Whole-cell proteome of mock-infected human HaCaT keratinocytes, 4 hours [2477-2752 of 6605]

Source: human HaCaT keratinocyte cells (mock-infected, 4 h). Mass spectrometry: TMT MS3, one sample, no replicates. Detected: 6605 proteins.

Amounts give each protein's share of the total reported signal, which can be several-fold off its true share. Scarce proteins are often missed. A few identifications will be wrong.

Trafficking protein particle complex subunit 8 (TRAPPC8): 100 ppm; Zinc finger protein 609 (ZNF609): 100 ppm; COP9 signalosome complex subunit 5 (COPS5): 100 ppm; Constitutive coactivator of PPAR-gamma-like protein 2 (FAM120C): 100 ppm; Protein PALS1 (PALS1): 100 ppm; Pogo transposable element with ZNF domain (POGZ): 100 ppm; RNA polymerase II elongation factor ELL2 (ELL2): 100 ppm; Peroxisomal membrane protein PEX14 (PEX14): 100 ppm; N-acetylgalactosaminyltransferase 7 (GALNT7): 100 ppm; ATP-binding cassette sub-family C member 4 (ABCC4): 100 ppm; GTP-binding protein Rheb (RHEB): 100 ppm; Microprocessor complex subunit DGCR8 (DGCR8): 100 ppm; Cap-specific mRNA (nucleoside-2'-O-)-methyltransferase 1 (CMTR1): 100 ppm; Oxaloacetate tautomerase FAHD1, mitochondrial (FAHD1): 100 ppm; Elongator complex protein 3 (ELP3): 100 ppm; Casein kinase I isoform epsilon (CSNK1E): 100 ppm; Threonine--tRNA ligase, mitochondrial (TARS2): 100 ppm; Elongin-A (ELOA): 100 ppm.
Kinesin-like protein KIF2A (KIF2A): 100 ppm; Lanosterol 14-alpha demethylase (CYP51A1): 100 ppm; Nuclear cap-binding protein subunit 2 (NCBP2): 100 ppm; Glycerol-3-phosphate dehydrogenase 1-like protein (GPD1L): 100 ppm; Palmitoyl-protein thioesterase ABHD10, mitochondrial (ABHD10): 100 ppm; Nucleoporin p58/p45 (NUP58): 100 ppm; Sarcolemmal membrane-associated protein (SLMAP): 100 ppm; STING ER exit protein (STEEP1): 100 ppm; Conserved oligomeric Golgi complex subunit 2 (COG2): 100 ppm; Actin-related protein 2/3 complex subunit 1A (ARPC1A): 100 ppm; Histone H1.2 (H1-2): 100 ppm; Immunoglobulin superfamily member 3 (IGSF3): 100 ppm; Methionine aminopeptidase 1 (METAP1): 100 ppm; Echinoderm microtubule-associated protein-like 3 (EML3): 100 ppm; Ribose-phosphate pyrophosphokinase 1 (PRPS1): 100 ppm; Matrilin-2 (MATN2): 100 ppm; 3-phosphoinositide-dependent protein kinase 1 (PDPK1): 100 ppm; Ubiquitin-conjugating enzyme E2 variant 2 (UBE2V2): 100 ppm.
SWI/SNF-related matrix-associated actin-dependent regulator of chromatin subfamily D member 1 (SMARCD1): 100 ppm; SR-related and CTD-associated factor 8 (SCAF8): 100 ppm; Serine/threonine-protein kinase 4 (STK4): 100 ppm; Pseudouridylate synthase RPUSD4, mitochondrial (RPUSD4): 100 ppm; Oxysterol-binding protein-related protein 11 (OSBPL11): 100 ppm; Multifunctional procollagen lysine hydroxylase and glycosyltransferase LH3 (PLOD3): 100 ppm; NPC intracellular cholesterol transporter 1 (NPC1): 100 ppm; AP2-associated protein kinase 1 (AAK1): 100 ppm; Pyruvate dehydrogenase E1 component subunit alpha, somatic form, mitochondrial (PDHA1): 100 ppm; Engulfment and cell motility protein 3 (ELMO3): 100 ppm; L-xylulose reductase (DCXR): 100 ppm; Large ribosomal subunit protein mL45 (MRPL45): 100 ppm; E3 ubiquitin-protein ligase TRIM32 (TRIM32): 100 ppm; Vacuolar protein sorting-associated protein 33A (VPS33A): 100 ppm; Dihydrofolate reductase (DHFR): 100 ppm; Leucine-rich repeat and WD repeat-containing protein 1 (LRWD1): 100 ppm; WASH complex subunit 5 (WASHC5): 100 ppm; DCN1-like protein 5 (DCUN1D5): 100 ppm.
Pyrroline-5-carboxylate reductase 2 (PYCR2): 100 ppm; BRCA2-interacting transcriptional repressor EMSY (EMSY): 100 ppm; Probable ATP-dependent RNA helicase DDX60 (DDX60): 100 ppm; Ubiquitin conjugation factor E4 A (UBE4A): 100 ppm; Large ribosomal subunit protein uL13m (MRPL13): 100 ppm; Interleukin-1 receptor antagonist protein (IL1RN): 100 ppm; NADH dehydrogenase [ubiquinone] 1 subunit C2 (NDUFC2): 100 ppm; SRSF protein kinase 1 (SRPK1): 100 ppm; E3 ubiquitin-protein ligase MIB1 (MIB1): 100 ppm; Serine/threonine-protein phosphatase 6 catalytic subunit (PPP6C): 100 ppm; Probable E3 ubiquitin-protein ligase HERC1 (HERC1): 100 ppm; Dynein light chain roadblock-type 1 (DYNLRB1): 100 ppm; Monocarboxylate transporter 1 (SLC16A1): 100 ppm; Protein regulator of cytokinesis 1 (PRC1): 100 ppm; Golgi-resident adenosine 3',5'-bisphosphate 3'-phosphatase (BPNT2): 100 ppm; Glia maturation factor beta (GMFB): 100 ppm; Integrator complex subunit 9 (INTS9): 100 ppm; Nuclear speckle splicing regulatory protein 1 (NSRP1): 100 ppm.
3-ketodihydrosphingosine reductase (KDSR): 100 ppm; Breast cancer type 1 susceptibility protein (BRCA1): 100 ppm; Cytoskeleton-associated protein 2-like (CKAP2L): 100 ppm; Large ribosomal subunit protein mL50 (MRPL50): 100 ppm; Methyl-CpG-binding domain protein 4 (MBD4): 100 ppm; Ras GTPase-activating-like protein IQGAP3 (IQGAP3): 100 ppm; Phosphatidylinositol 3,4,5-trisphosphate 5-phosphatase 2 (INPPL1): 100 ppm; MAGUK p55 subfamily member 7 (MPP7): 100 ppm; Serine/threonine-protein phosphatase PGAM5, mitochondrial (PGAM5): 100 ppm; NADPH--cytochrome P450 reductase (POR): 100 ppm; Metallothionein-1E (MT1E): 100 ppm; UAP56-interacting factor (FYTTD1): 100 ppm; Disintegrin and metalloproteinase domain-containing protein 9 (ADAM9): 100 ppm; CDK5 regulatory subunit-associated protein 3 (CDK5RAP3): 100 ppm; Emerin (EMD): 100 ppm; Oxidation resistance protein 1 (OXR1): 100 ppm; IST1 homolog (IST1): 100 ppm; Zinc finger protein 106 (ZNF106): 100 ppm.
Prefoldin subunit 6 (PFDN6): 100 ppm; Rho GTPase-activating protein 32 (ARHGAP32): 100 ppm; Aldehyde dehydrogenase, dimeric NADP-preferring (ALDH3A1): 100 ppm; RNA-binding protein 6 (RBM6): 100 ppm; Small COPII coat GTPase SAR1A (SAR1A): 100 ppm; Small ribosomal subunit protein bS16m (MRPS16): 100 ppm; Phosphopantothenate--cysteine ligase (PPCS): 100 ppm; Probable JmjC domain-containing histone demethylation protein 2C (JMJD1C): 100 ppm; E3 ubiquitin-protein ligase CHIP (STUB1): 100 ppm; Iron-responsive element-binding protein 2 (IREB2): 100 ppm; 28S rRNA (cytosine-C(5))-methyltransferase (NSUN5): 100 ppm; Integrator complex subunit 1 (INTS1): 100 ppm; DNA repair protein XRCC4 (XRCC4): 100 ppm; PHD finger protein 14 (PHF14): 100 ppm; Lysophosphatidylserine lipase ABHD12 (ABHD12): 100 ppm; Cysteine desulfurase (NFS1): 100 ppm; Large ribosomal subunit protein eL36 (RPL36): 100 ppm; Reticulocalbin-1 (RCN1): 99 ppm.
Mannosyl-oligosaccharide glucosidase (MOGS): 99 ppm; PDZ and LIM domain protein 2 (PDLIM2): 99 ppm; Transcription initiation factor IIE subunit beta (GTF2E2): 99 ppm; Denticleless protein homolog (DTL): 99 ppm; Low-density lipoprotein receptor (LDLR): 99 ppm; Delta(3,5)-Delta(2,4)-dienoyl-CoA isomerase, mitochondrial (ECH1): 99 ppm; Phosphatidylinositol 5-phosphate 4-kinase type-2 gamma (PIP4K2C): 99 ppm; Splicing factor C9orf78 (C9orf78): 99 ppm; DNA replication complex GINS protein SLD5 (GINS4): 99 ppm; Serine/threonine-protein kinase 26 (STK26): 99 ppm; Nuclear receptor coactivator 5 (NCOA5): 99 ppm; Serine/arginine-rich splicing factor 5 (SRSF5): 99 ppm; Cadherin-13 (CDH13): 99 ppm; Large ribosomal subunit protein mL62 (MRPL58): 99 ppm; Small ubiquitin-related modifier 1 (SUMO1): 99 ppm; tRNA endonuclease ANKZF1 (ANKZF1): 99 ppm; Muskelin (MKLN1): 99 ppm; MAP7 domain-containing protein 3 (MAP7D3): 99 ppm.
Pleiotropic regulator 1 (PLRG1): 99 ppm; Farnesyl pyrophosphate synthase (FDPS): 98 ppm; Zinc finger matrin-type protein 2 (ZMAT2): 98 ppm; Vacuolar protein sorting-associated protein 11 homolog (VPS11): 98 ppm; Arf-GAP with coiled-coil, ANK repeat and PH domain-containing protein 2 (ACAP2): 98 ppm; Ribonuclease H2 subunit A (RNASEH2A): 98 ppm; Protein FAM91A1 (FAM91A1): 98 ppm; Ubiquitin-protein ligase E3C (UBE3C): 98 ppm; 2,4-dienoyl-CoA reductase [(3E)-enoyl-CoA-producing], mitochondrial (DECR1): 98 ppm; Protein mono-ADP-ribosyltransferase PARP9 (PARP9): 98 ppm; Abl interactor 2 (ABI2): 98 ppm; Pre-mRNA-processing factor 17 (CDC40): 98 ppm; PCNA-associated factor (PCLAF): 98 ppm; Anaphase-promoting complex subunit 7 (ANAPC7): 97 ppm; Small ribosomal subunit protein uS11m (MRPS11): 97 ppm; WD repeat-containing protein 18 (WDR18): 97 ppm; Ribonuclease P protein subunit p30 (RPP30): 97 ppm; DNA repair protein XRCC1 (XRCC1): 97 ppm.
DnaJ homolog subfamily C member 11 (DNAJC11): 97 ppm; Notchless protein homolog 1 (NLE1): 97 ppm; Protein BRICK1 (BRK1): 97 ppm; Very-long-chain 3-oxoacyl-CoA reductase (HSD17B12): 97 ppm; Calcium-binding protein 39 (CAB39): 97 ppm; PEST proteolytic signal-containing nuclear protein (PCNP): 97 ppm; 45 kDa calcium-binding protein (SDF4): 97 ppm; Serine/threonine-protein phosphatase 2A activator (PTPA): 97 ppm; Pre-mRNA-splicing factor 18 (PRPF18): 97 ppm; Serine/threonine-protein kinase PAK 1 (PAK1): 97 ppm; Transcription factor Sp1 (SP1): 97 ppm; E3 ubiquitin-protein ligase SH3RF1 (SH3RF1): 97 ppm; Lysine-specific demethylase 3A (KDM3A): 97 ppm; Transcriptional regulator protein Pur-beta (PURB): 97 ppm; Zinc finger protein 830 (ZNF830): 97 ppm; Aminoacylase-1 (ACY1): 97 ppm; Gamma-taxilin (TXLNG): 96 ppm; Arfaptin-1 (ARFIP1): 96 ppm.
Bromodomain adjacent to zinc finger domain protein 2A (BAZ2A): 96 ppm; DNA damage-binding protein 2 (DDB2): 96 ppm; Centrosomal protein of 152 kDa (CEP152): 96 ppm; Large ribosomal subunit protein uL3m (MRPL3): 96 ppm; Alpha-2-macroglobulin receptor-associated protein (LRPAP1): 96 ppm; Origin recognition complex subunit 2 (ORC2): 96 ppm; Mitogen-activated protein kinase kinase kinase 4 (MAP3K4): 96 ppm; Interferon-induced protein with tetratricopeptide repeats 2 (IFIT2): 96 ppm; Nucleotidyltransferase MB21D2 (MB21D2): 96 ppm; 3-mercaptopyruvate sulfurtransferase (MPST): 96 ppm; Serine/threonine-protein kinase greatwall (MASTL): 96 ppm; Small ribosomal subunit protein uS15m (MRPS15): 96 ppm; Fanconi anemia group D2 protein (FANCD2): 96 ppm; Leucine--tRNA ligase, mitochondrial (LARS2): 96 ppm; Paralemmin-1 (PALM): 96 ppm; H/ACA ribonucleoprotein complex subunit 1 (GAR1): 96 ppm; Influenza virus NS1A-binding protein (IVNS1ABP): 96 ppm; Ribosome-recycling factor, mitochondrial (MRRF): 96 ppm.
Cellular tumor antigen p53 (TP53): 96 ppm; GDP-L-fucose synthase (GFUS): 96 ppm; YTH domain-containing family protein 2 (YTHDF2): 96 ppm; RNA polymerase II elongation factor ELL (ELL): 96 ppm; Probable ATP-dependent RNA helicase DDX49 (DDX49): 96 ppm; Surfeit locus protein 1 (SURF1): 96 ppm; Poly [ADP-ribose] polymerase 2 (PARP2): 96 ppm; DNA polymerase delta subunit 2 (POLD2): 96 ppm; Thyroid receptor-interacting protein 6 (TRIP6): 95 ppm; DNA-directed RNA polymerase I subunit RPA43 (POLR1F): 95 ppm; Serine/threonine-protein phosphatase 2A 56 kDa regulatory subunit epsilon isoform (PPP2R5E): 95 ppm; Matrix metalloproteinase-14 (MMP14): 95 ppm; Gametogenetin-binding protein 2 (GGNBP2): 95 ppm; Sorting nexin-12 (SNX12): 95 ppm; Protein Spindly (SPDL1): 95 ppm; Protein FAM83D (FAM83D): 95 ppm; Casein kinase II subunit alpha' (CSNK2A2): 95 ppm; Glycogen [starch] synthase, muscle (GYS1): 95 ppm.
Thioredoxin-like protein 4A (TXNL4A): 95 ppm; Cell division cycle-associated protein 3 (CDCA3): 95 ppm; Coiled-coil domain-containing protein 93 (CCDC93): 95 ppm; Poly(ADP-ribose) glycohydrolase (PARG): 95 ppm; Transportin-3 (TNPO3): 95 ppm; Rab5 GDP/GTP exchange factor (RABGEF1): 95 ppm; 2',5'-phosphodiesterase 12 (PDE12): 95 ppm; Rho-related GTP-binding protein RhoG (RHOG): 95 ppm; Periphilin-1 (PPHLN1): 95 ppm; Ribosome-releasing factor 2, mitochondrial (GFM2): 95 ppm; AP-1 complex subunit mu-2 (AP1M2): 95 ppm; Large ribosomal subunit protein bL19m (MRPL19): 95 ppm; Vacuolar protein sorting-associated protein 52 homolog (VPS52): 94 ppm; Stearoyl-CoA desaturase (SCD): 94 ppm; ADP-ribosylation factor-binding protein GGA3 (GGA3): 94 ppm; Vacuolar protein sorting-associated protein 45 (VPS45): 94 ppm; GTP-binding protein 10 (GTPBP10): 94 ppm; RNA-binding protein EWS (EWSR1): 94 ppm.
Cytochrome c oxidase subunit 2 (MT-CO2): 94 ppm; DnaJ homolog subfamily C member 9 (DNAJC9): 94 ppm; Telomerase-binding protein EST1A (SMG6): 94 ppm; Acidic leucine-rich nuclear phosphoprotein 32 family member E (ANP32E): 94 ppm; Dedicator of cytokinesis protein 1 (DOCK1): 94 ppm; Exportin-T (XPOT): 94 ppm; Threonylcarbamoyl-AMP synthase (YRDC): 94 ppm; E3 ubiquitin-protein ligase UBR2 (UBR2): 94 ppm; rRNA methyltransferase 3, mitochondrial (MRM3): 94 ppm; Cartilage-associated protein (CRTAP): 94 ppm; Ubiquitin carboxyl-terminal hydrolase 4 (USP4): 94 ppm; SWI/SNF-related matrix-associated actin-dependent regulator of chromatin subfamily E member 1 (SMARCE1): 94 ppm; Ras-related protein Rap-1A (RAP1A): 94 ppm; Heat shock 70 kDa protein 4L (HSPA4L): 94 ppm; Uncharacterized protein FLJ45252 (Q6ZSR9): 94 ppm; Calcium-binding and coiled-coil domain-containing protein 2 (CALCOCO2): 94 ppm; Transcription initiation factor IIB (GTF2B): 94 ppm; Coatomer subunit zeta-1 (COPZ1): 94 ppm.
NEDD8 ultimate buster 1 (NUB1): 93 ppm; Myeloid-derived growth factor (MYDGF): 93 ppm; Glycylpeptide N-tetradecanoyltransferase 2 (NMT2): 93 ppm; Glycine cleavage system H protein, mitochondrial (GCSH): 93 ppm; DDB1- and CUL4-associated factor 6 (DCAF6): 93 ppm; Short-chain dehydrogenase/reductase 3 (DHRS3): 93 ppm; Myeloid differentiation primary response protein MyD88 (MYD88): 93 ppm; Protein PALS2 (PALS2): 93 ppm; pre-mRNA 3' end processing protein WDR33 (WDR33): 93 ppm; NF-kappa-B essential modulator (IKBKG): 93 ppm; Pro-cathepsin H (CTSH): 93 ppm; RNA N(6)-adenosine-methyltransferase METTL16 (METTL16): 93 ppm; Mitochondrial import inner membrane translocase subunit TIM50 (TIMM50): 93 ppm; Protein cholesin (CHLSN): 93 ppm; Alpha-soluble NSF attachment protein (NAPA): 93 ppm; Lipid droplet-regulating VLDL assembly factor AUP1 (AUP1): 93 ppm; Acireductone dioxygenase (ADI1): 93 ppm; Ras-responsive element-binding protein 1 (RREB1): 93 ppm.
Persulfide dioxygenase ETHE1, mitochondrial (ETHE1): 93 ppm; tRNA-splicing endonuclease subunit Sen34 (TSEN34): 93 ppm; UDP-glucose 4-epimerase (GALE): 93 ppm; DmX-like protein 2 (DMXL2): 93 ppm; Zinc finger protein 687 (ZNF687): 93 ppm; ATP-dependent RNA helicase DDX19A (DDX19A): 93 ppm; Peptidyl-prolyl cis-trans isomerase H (PPIH): 93 ppm; Transmembrane 9 superfamily member 4 (TM9SF4): 93 ppm; Prolyl 3-hydroxylase 2 (P3H2): 93 ppm; Protein LSM14 homolog B (LSM14B): 93 ppm; Dolichyl-diphosphooligosaccharide--protein glycosyltransferase subunit STT3B (STT3B): 93 ppm; Alanyl-tRNA editing protein Aarsd1 (AARSD1): 92 ppm; Beta-centractin (ACTR1B): 92 ppm; 26S proteasome non-ATPase regulatory subunit 10 (PSMD10): 92 ppm; Pyridoxal kinase (PDXK): 92 ppm; Fermitin family homolog 2 (FERMT2): 92 ppm; Fibroblast growth factor-binding protein 1 (FGFBP1): 92 ppm; Serine/threonine-protein phosphatase 4 regulatory subunit 2 (PPP4R2): 92 ppm.
Epidermal growth factor receptor kinase substrate 8 (EPS8): 92 ppm; Huntingtin-interacting protein 1 (HIP1): 92 ppm; Mediator of RNA polymerase II transcription subunit 22 (MED22): 92 ppm; Transcription elongation factor A protein-like 3 (TCEAL3): 92 ppm; BTB/POZ domain-containing protein KCTD3 (KCTD3): 92 ppm; Cytoplasmic tRNA 2-thiolation protein 2 (CTU2): 92 ppm.